# NEMP2 – Nuclear envelope integral membrane protein 2, Homo sapiens

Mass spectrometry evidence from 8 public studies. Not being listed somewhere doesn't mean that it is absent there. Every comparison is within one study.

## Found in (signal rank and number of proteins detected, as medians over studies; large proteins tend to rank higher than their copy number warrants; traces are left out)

- CD4+ T cells: #5000 of 7700 (1 study)

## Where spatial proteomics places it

- nucleus: NCI-H1975 cells

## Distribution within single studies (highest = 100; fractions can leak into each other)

- 380 cells 100, COG-LL-332h cells 87, MOLT-13 cells 85, COG-LL-355h cells 81, down to SUP-B15 cells 44

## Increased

- day 2 vs day 0 of neuronal differentiation, in H9 human embryonic stem cells differentiating into induced neurons by NGN2 induction: 1.9× (n=2)
- day 4 vs day 0 of neuronal differentiation, in H9 human embryonic stem cells differentiating into induced neurons by NGN2 induction: 1.7× (n=2)
- day 6 vs day 0 of neuronal differentiation, in H9 human embryonic stem cells differentiating into induced neurons by NGN2 induction: 1.8× (n=2)
- day 8 vs day 0 of neuronal differentiation, in H9 human embryonic stem cells differentiating into induced neurons by NGN2 induction: 1.4× (n=2)
- differentiation for 10 days vs undifferentiated, wild type, in human SH-SY5Y neuroblastoma cells: 2.3× (n=3)

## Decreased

- iPSC 201B7 vs parental dermal fibroblasts, in human induced pluripotent stem cells 201B7 vs human dermal fibroblasts HDF1388 in culture: quantified only in Fibroblasts (n=3)
- 10 µM TBBPA vs DMSO (8 days), in in vitro differentiated human SGBS adipocytes: 2× (n=4)
- 10 µM TBBPS vs DMSO (8 days), in in vitro differentiated human SGBS adipocytes: 2.1× (n=4)
- 10 µM TCBPS vs DMSO (8 days), in in vitro differentiated human SGBS adipocytes: 2.1× (n=4)

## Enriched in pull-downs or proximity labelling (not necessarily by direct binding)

- TurboID-TMEM120A vs TurboID-NES, in streptavidin pull-downs from ER membrane fractions of human HEK293T cells treated with oleic acid: 5.2× (n=3)